LIMS1 (LIM and senescent cell antigen-like-containing domain protein 1) in Homo sapiens (entries 1 to 266 of 799)

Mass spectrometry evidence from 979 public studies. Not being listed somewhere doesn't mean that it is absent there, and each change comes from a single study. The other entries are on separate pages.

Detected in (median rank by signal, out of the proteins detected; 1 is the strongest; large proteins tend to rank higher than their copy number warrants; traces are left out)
platelets; no. 64 of 3100 (7 studies, 22 to 350)
blood platelets; no. 76 of 2600 (4 studies, 69 to 92)
IMR-90 cells; no. 180 of 7500 (1 study)
thoracic aorta; no. 210 of 6800 (1 study)
thrombus; no. 170 of 1800 (2 studies, 89 to 260)
HPNE cells; no. 390 of 4900 (1 study)
SK-N-SH cells (Homo sapiens with Severe acute respiratory syndrome coronavirus 2); no. 380 of 4600 (1 study)
leukocytes; no. 170 of 880 (1 study)
AC16 cells (Homo sapiens with Severe acute respiratory syndrome coronavirus 2); no. 450 of 4400 (1 study)
blood outgrowth endothelial cells; no. 620 of 8300 (1 study)
kidney tubular epithelial cells; no. 680 of 9200 (1 study)
glomeruli; no. 440 of 3800 (2 studies, 400 to 490)
intermediate monocytes; no. 480 of 4100 (1 study)
left atrium; no. 550 of 5300 (1 study)
microglia; no. 660 of 7200 (1 study)
LX-2 cells; no. 660 of 7300 (2 studies, 600 to 710)
appendix; no. 350 of 2000 (1 study)
subcutaneous adipose tissue; no. 430 of 3100 (4 studies, 320 to 590)
cardiac endothelial cells; no. 720 of 8400 (1 study)
HFFF2 cells; no. 660 of 6700 (1 study)
pancreatic tumor; no. 710 of 7600 (3 studies, 550 to 1100)
lentoid bodies; no. 760 of 8700 (1 study)
lung endothelial cells; no. 790 of 8500 (1 study)
adipocytes; no. 530 of 3700 (2 studies, 330 to 730)
endothelial cells; no. 570 of 4300 (1 study)
BJ fibroblasts; no. 440 of 2500 (1 study)
liver endothelial cells; no. 820 of 8400 (1 study)
femoral artery; no. 560 of 3600 (1 study)
right atrium; no. 670 of 5200 (2 studies, 610 to 730)
synovial membrane; no. 780 of 7000 (1 study)
MO3.13 cells; no. 460 of 2400 (2 studies, 350 to 580)
mural thrombus; no. 390 of 1700 (1 study)
placental villi; no. 540 of 3200 (1 study)
placental villi (Homo sapiens with Zika virus); no. 560 of 3200 (1 study)
kidney endothelial cells; no. 920 of 8500 (1 study)
occipital artery; no. 650 of 4200 (1 study)
aortic valve; no. 620 of 3800 (1 study)
mesenchymal stem cells; no. 700 of 4800 (4 studies, 610 to 1000)
brain endothelial cells; no. 940 of 8500 (1 study)
midbrain organoids; no. 810 of 6300 (1 study)
iPSC-derived microglia; no. 830 of 6500 (3 studies, 830 to 2000)
liver spheroids; no. 800 of 5900 (1 study)
iPSC-derived endothelial cells; no. 860 of 6700 (1 study)
MRC-5 cells (Homo sapiens with Simian adenovirus Y25 with Severe acute respiratory syndrome coronavirus 2); no. 810 of 5900 (1 study)
infrarenal aorta; no. 510 of 2300 (1 study)
interventricular septum; no. 780 of 5400 (1 study)
articular chondrocytes; no. 920 of 7200 (1 study)
hTERT RPE-1 cells; no. 920 of 7100 (3 studies, 660 to 1200)
gastric tumor stroma; no. 430 of 1500 (1 study)
cartilage chondrocytes; no. 610 of 3100 (1 study)
internal thoracic artery endothelial cells; no. 600 of 3000 (1 study)
SCaBER cells; no. 810 of 5400 (1 study)
LPS141 cells; no. 910 of 6600 (1 study)
HUVEC; no. 920 of 6300 (6 studies, 690 to 2300)
KGN cells; no. 740 of 4100 (3 studies, 620 to 870)
umbilical vein endothelial cells; no. 850 of 5400 (5 studies, 720 to 2500)
HFE145 cells; no. 570 of 2400 (1 study)
myocardium; no. 920 of 6000 (1 study)
SK-OV-3 cells; no. 830 of 4800 (3 studies, 520 to 950)
fibroblasts (Homo sapiens with Human betaherpesvirus 5); no. 1000 of 6900 (1 study)
aortic endothelial cells; no. 950 of 6100 (2 studies, 840 to 1100)
SNU-C5 cells (Homo sapiens with Escherichia coli); no. 1200 of 9100 (1 study)
CD34+ hematopoietic stem/progenitor cells; no. 1000 of 7000 (1 study)
metastatic pancreatic ductal adenocarcinoma tumor; no. 1000 of 7000 (1 study)
blood; no. 720 of 3400 (1 study)
synovial fibroblasts; no. 960 of 6000 (1 study)
osteoblasts; no. 1000 of 7100 (1 study)
mitral valve; no. 350 of 780 (1 study)
tumor; no. 990 of 6200 (1 study)
SNU-C5 cells; no. 1100 of 8000 (1 study)
fibroblasts (Homo sapiens with Murine respirovirus); no. 1100 of 7300 (1 study)
visceral adipose tissue; no. 600 of 2300 (3 studies, 310 to 780)
peripheral blood leukocytes; no. 810 of 4100 (1 study)
skin fibroblasts; no. 820 of 4100 (5 studies, 570 to 1400)
cancer-associated fibroblasts; no. 1100 of 6700 (2 studies, 790 to 1300)
menstrual blood-derived mesenchymal stem cells; no. 460 of 1300 (1 study)
blood neutrophils; no. 800 of 3800 (9 studies, middle half 660 to 1000)
low-grade serous ovarian carcinoma cell lines; no. 960 of 5500 (1 study)
lung; no. 830 of 4000 (8 studies, middle half 720 to 1100)
coronary artery endothelial cells; no. 820 of 3900 (4 studies, 580 to 1400)
HFF-1 cells (Homo sapiens with Monkeypox virus); no. 720 of 3000 (1 study)
CD34+ bone marrow cells; no. 840 of 4100 (1 study)
bone marrow mesenchymal stromal cells; no. 920 of 4800 (2 studies, 860 to 980)
HCA2 fibroblasts; no. 580 of 2000 (1 study)
meibomian gland carcinoma cells; no. 810 of 3800 (1 study)
HFF-1 cells; no. 910 of 4700 (4 studies, 720 to 2300)
BT40 cells; no. 910 of 4600 (1 study)
blood plasma; no. 360 of 720 (6 studies, 260 to 630)
pericytes; no. 1100 of 6500 (1 study)
HFFF-TERT fibroblasts; no. 1100 of 6900 (2 studies, 880 to 1400)
bone marrow mesenchymal progenitor cells; no. 800 of 3500 (1 study)
HFFF-TERT fibroblasts (Homo sapiens with Vaccinia virus); no. 1100 of 6900 (2 studies, 810 to 1500)
THP-1 macrophages; no. 960 of 4900 (9 studies, middle half 850 to 1500)
colon submucosa/wall; no. 750 of 3000 (1 study)
adrenal gland; no. 1100 of 6300 (3 studies, 490 to 2700)
liver metastasis; no. 1100 of 7000 (1 study)
BJ-5ta cells; no. 1100 of 6400 (1 study)
temporal artery; no. 890 of 4200 (1 study)
NCH82 cells; no. 700 of 2600 (1 study)
KURAMOCHI cells; no. 990 of 5100 (1 study)
fibroblasts; no. 1000 of 5700 (6 studies, 190 to 1600)
SW480 and SW620 cells; no. 840 of 3700 (1 study)
luminal progenitor cells; no. 1100 of 5800 (1 study)
MRC-5 cells; no. 840 of 3500 (3 studies, 600 to 1700)
HFFF-TERT fibroblasts (Homo sapiens with Human betaherpesvirus 5); no. 1200 of 7000 (2 studies, 960 to 1400)
HEL92.1.7 cells; no. 1100 of 5800 (1 study)
HEL cells; no. 1100 of 5500 (1 study)
ovarian clear cell carcinoma cells; no. 1100 of 6100 (1 study)
MUTZ-3 cells; no. 920 of 4200 (1 study)
ARPE-19 cells; no. 1200 of 6600 (2 studies, 660 to 1700)
HSMM-C3 cells; no. 920 of 4100 (1 study)
urinary bladder; no. 970 of 4600 (1 study)
ovarian carcinoma; no. 960 of 4400 (1 study)
adipose-derived stem cells; no. 800 of 3100 (1 study)
cervical squamous cell carcinoma cells; no. 1200 of 6300 (1 study)
mature monocyte-derived dendritic cells; no. 900 of 3800 (1 study)
OECM-1 cells; no. 1200 of 6700 (1 study)
mesangial cells; no. 1200 of 6800 (1 study)
olfactory mucosa; no. 860 of 3300 (1 study)
pancreatic neuroendocrine neoplasm; no. 1300 of 7000 (1 study)
SW480 cells; no. 1300 of 6900 (7 studies, 390 to 3400)
WI-38 cells; no. 760 of 2500 (1 study)
monocyte-derived macrophages; no. 1100 of 5000 (8 studies, middle half 800 to 1600)
CD4+CCR6+ T cells; no. 1100 of 5000 (1 study)
SK-MEL-2 cells; no. 1200 of 6600 (1 study)
endothelial colony forming cells; no. 1400 of 8300 (1 study)
SEM cells; no. 1400 of 8100 (1 study)
peripheral blood mononuclear cells; no. 1200 of 6100 (4 studies, 240 to 2800)
iPSC-derived myoblasts; no. 1200 of 5700 (1 study)
SNU-423 cells; no. 1300 of 6600 (1 study)
skin mast cells; no. 840 of 2900 (1 study)
valve interstitial cells; no. 1400 of 7600 (1 study)
HLE-B3 cells; no. 1100 of 4600 (1 study)
dermis; no. 450 of 810 (1 study)
cardiac fibroblasts; no. 990 of 3900 (1 study)
circulating osteoprogenitor cells; no. 840 of 2900 (1 study)
mature monocyte-derived dendritic cells (Homo sapiens with human herpesvirus 1); no. 970 of 3800 (1 study)
hepatic stellate cells; no. 1300 of 6400 (1 study)
myoblasts; no. 920 of 3400 (1 study)
mature monocyte-derived dendritic cells (Homo sapiens with human herpesvirus 2); no. 980 of 3800 (1 study)
MEG-01 cells; no. 1400 of 7300 (2 studies, 1100 to 1700)
fibroblasts (Homo sapiens with human cytomegalovirus); no. 1300 of 6600 (1 study)
SW620 cells; no. 1300 of 6700 (4 studies, 1100 to 1700)
iPSC-derived macrophages; no. 1100 of 4500 (4 studies, 610 to 1600)
monocyte-derived mature dendritic cells; no. 1000 of 3900 (1 study)
DKFZ-BT40 cells; no. 1200 of 5600 (1 study)
liver sinusoidal endothelial cells; no. 1400 of 6800 (1 study)
RPE1 cells; no. 1100 of 4600 (3 studies, 680 to 1300)
WM239A cells; no. 1400 of 7200 (1 study)
U1 cells (Homo sapiens with Human immunodeficiency virus 1); no. 1300 of 6400 (1 study)
myoblasts (Homo sapiens with Zika virus); no. 950 of 3300 (1 study)
paraganglioma; no. 980 of 3500 (1 study)
AC16 cells; no. 1300 of 6500 (2 studies, 930 to 1700)
glomerulus; no. 710 of 1800 (3 studies, 270 to 740)
LM3 cells; no. 1200 of 5300 (1 study)
HUVEC-CS cells; no. 1300 of 5900 (1 study)
monocyte-derived mature dendritic cells (Homo sapiens with Human alphaherpesvirus 1); no. 1000 of 3900 (1 study)
NCI-H292 cells; no. 1300 of 6000 (1 study)
bronchial epithelial cells; no. 1200 of 5500 (1 study)
ovarian tumor; no. 1400 of 7300 (3 studies, 1200 to 1600)
seminal vesicle; no. 730 of 1800 (1 study)
ovary; no. 1000 of 3600 (2 studies)
breast; no. 870 of 2600 (3 studies, 620 to 1000)
DAOY cells; no. 1300 of 5900 (2 studies, 1100 to 1500)
Mono-Mac-6 cells; no. 1300 of 6000 (1 study)
HFFF2 cells (Homo sapiens with Human betaherpesvirus 5); no. 1400 of 6800 (1 study)
Huh7 cells (Homo sapiens with Severe acute respiratory syndrome coronavirus 2); no. 1300 of 5900 (2 studies, 660 to 2000)
foreskin fibroblasts; no. 950 of 3000 (3 studies, 790 to 1300)
memory T cells; no. 1300 of 5500 (1 study)
ME-1 cells; no. 1300 of 5800 (1 study)
293T cells; no. 1500 of 7600 (1 study)
RD cells; no. 1500 of 7700 (2 studies, 1200 to 1800)
293T cells (Homo sapiens with Severe acute respiratory syndrome coronavirus 2); no. 1500 of 7600 (1 study)
brain microvascular endothelial cells; no. 1200 of 4500 (4 studies, 1100 to 1200)
monocyte-derived mature dendritic cells (Homo sapiens with Human alphaherpesvirus 2); no. 1100 of 3900 (1 study)
iPSC-derived astrocytes (Homo sapiens with JC polyomavirus); no. 1500 of 7600 (1 study)
astrocytes (Homo sapiens with Severe acute respiratory syndrome coronavirus 2); no. 1300 of 5600 (1 study)
JHOC-5 cells; no. 1500 of 6900 (2 studies)
TIG-3 cells; no. 1500 of 6700 (1 study)
1BR3-hTERT cells; no. 1600 of 7400 (1 study)
nasal mucosa; no. 1100 of 4000 (1 study)
cultured adipocytes; no. 1400 of 6000 (1 study)
peripheral blood leukemia cells; no. 1400 of 5600 (3 studies, 1200 to 1900)
adipose tissue mast cells; no. 1000 of 3000 (1 study)
right atrial appendage; no. 1200 of 3900 (1 study)
3D bone model; no. 1100 of 3300 (1 study)
Capan-2 cells; no. 1100 of 3700 (2 studies, 970 to 1300)
NCI-H1650 cells; no. 1100 of 3300 (1 study)
KG-1 cells; no. 1400 of 6000 (1 study)
Hs68 cells; no. 630 of 1200 (1 study)
teratoma; no. 1100 of 3400 (1 study)
Merkel cell carcinoma xenograft tumor (Homo sapiens with Mus musculus); no. 1900 of 11000 (1 study)
iPSC-derived astrocytes; no. 1500 of 6800 (4 studies, 1300 to 3800)
melanoma; no. 1600 of 7300 (3 studies, 1400 to 1600)
MM6 cells; no. 1400 of 5900 (1 study)
pericytes (Homo sapiens with Human immunodeficiency virus 1 with Severe acute respiratory syndrome coronavirus 2); no. 1500 of 6500 (1 study)
RD cells (Homo sapiens with Enterovirus A71); no. 960 of 2600 (1 study)
keratinocytes; no. 1200 of 3900 (4 studies, 960 to 2100)
left ventricle myocardium; no. 790 of 1700 (2 studies, 540 to 1000)
pericytes (Homo sapiens with Severe acute respiratory syndrome coronavirus 2); no. 1500 of 6500 (1 study)
skeletal muscle myotubes; no. 1100 of 3400 (2 studies)
bronchial epithelial cells (Homo sapiens with Severe acute respiratory syndrome coronavirus 2); no. 1400 of 5400 (1 study)
Hep3B2.1-7 cells; no. 1500 of 6600 (1 study)
heart; no. 1100 of 3100 (4 studies, 630 to 1300)
kidney tubulointerstitium; no. 1600 of 6800 (1 study)
gingival fibroblasts (Homo sapiens with Human alphaherpesvirus 1); no. 1400 of 5200 (1 study)
cancer cell lines; no. 1600 of 6900 (2 studies, 1100 to 2100)
Hs 578T cells; no. 1500 of 5800 (1 study)
U937 cells; no. 1400 of 5400 (6 studies, 980 to 2000)
cytotrophoblast progenitor cells; no. 1000 of 2900 (1 study)
iPSC-derived cardiac cells; no. 1600 of 6800 (1 study)
GSC456 glioblastoma stem cells; no. 1600 of 7000 (1 study)
renal proximal tubular epithelial cells; no. 1700 of 7500 (1 study)
Tig120 fibroblasts; no. 1200 of 3500 (1 study)
astrocytes (Homo sapiens with Human immunodeficiency virus 1 with Severe acute respiratory syndrome coronavirus 2); no. 1500 of 5600 (1 study)
A-498 cells; no. 1700 of 7400 (1 study)
right ventricle myocardium; no. 1000 of 2600 (1 study)
granulosa cells; no. 1300 of 4000 (4 studies, 1100 to 2000)
renal proximal tubular epithelial cells (Homo sapiens with BK polyomavirus); no. 1700 of 7500 (1 study)
iPSC-derived retinal pigment epithelium; no. 1700 of 7600 (1 study)
T2 cells; no. 1400 of 4700 (1 study)
iPSC-derived cardioids; no. 1300 of 4600 (1 study)
colon; no. 1300 of 4300 (8 studies, middle half 790 to 2000)
bronchial epithelial cells (Homo sapiens with Severe acute respiratory syndrome-related coronavirus); no. 1500 of 5400 (1 study)
THP-1 cells; no. 1500 of 5900 (12 studies, middle half 1300 to 2200)
AML blasts; no. 1500 of 5800 (2 studies, 1300 to 1800)
dermal fibroblasts; no. 1500 of 5700 (8 studies, middle half 1200 to 1900)
iris; no. 1100 of 2800 (1 study)
EGI-1 cells; no. 1500 of 5800 (1 study)
endometrium; no. 1300 of 4000 (1 study)
BEAS-2B cells; no. 1500 of 5200 (2 studies, 1200 to 1700)
HMC3 cells; no. 1800 of 8200 (1 study)
MD55A3 cells; no. 1800 of 7700 (1 study)
HT-1080 cells; no. 1400 of 4600 (4 studies, 1300 to 2300)
SiHa cells (Homo sapiens with Human papillomavirus type 16); no. 1300 of 3900 (1 study)
HFFF-TERT fibroblasts (Homo sapiens with human cytomegalovirus); no. 1600 of 5800 (1 study)
OCI cells; no. 1100 of 2900 (1 study)
RS4;11 cells; no. 1600 of 5800 (1 study)
neutrophils; no. 1100 of 2900 (5 studies, 550 to 1700)
HaCaT cells (Homo sapiens with Human alphaherpesvirus 1); no. 1600 of 5800 (1 study)
U-87 MG cells; no. 1500 of 5200 (4 studies, 990 to 1900)
placenta barrier model; no. 1700 of 7000 (1 study)
HaCaT cells; no. 1800 of 7100 (4 studies, 940 to 2900)
A549-hACE2 cells (Homo sapiens with Severe acute respiratory syndrome coronavirus 2); no. 1700 of 6700 (1 study)
OCI-AML3 cells; no. 1500 of 5200 (2 studies)
pleura; no. 1600 of 5500 (1 study)
lung tumor; no. 1400 of 4100 (4 studies, 630 to 1800)
pancreatic islets; no. 1400 of 4700 (1 study)
left ventricle; no. 1600 of 5600 (4 studies, 650 to 2600)
A549-hACE2 cells; no. 1700 of 6700 (1 study)
prostate cancer organoids; no. 1800 of 7100 (1 study)
SKM-1 cells; no. 1600 of 6000 (1 study)
pancreatic cancer cells; no. 1800 of 7000 (2 studies, 1400 to 2200)
pancreatic stellate cells; no. 690 of 1000 (1 study)
pancreatic stroma; no. 1600 of 5300 (1 study)
HBEC3-KT cells; no. 1500 of 4600 (1 study)
heart left ventricle; no. 1600 of 5500 (3 studies, 840 to 1900)
sputum; no. 1100 of 2600 (1 study)
DU145 cells; no. 1700 of 6200 (2 studies)
mobilized peripheral blood CD34+ cells; no. 2000 of 8300 (1 study)
U2OS cells; no. 1700 of 6400 (15 studies, middle half 1300 to 2100)
myotubes; no. 1300 of 3700 (2 studies, 1200 to 1500)
adrenal medulla; no. 1100 of 2400 (1 study)
bone marrow mesenchymal stem cells; no. 1600 of 5500 (2 studies, 1300 to 2000)
Kasumi-1 cells; no. 1500 of 4500 (3 studies, 1200 to 2300)
meninges; no. 1100 of 2400 (1 study)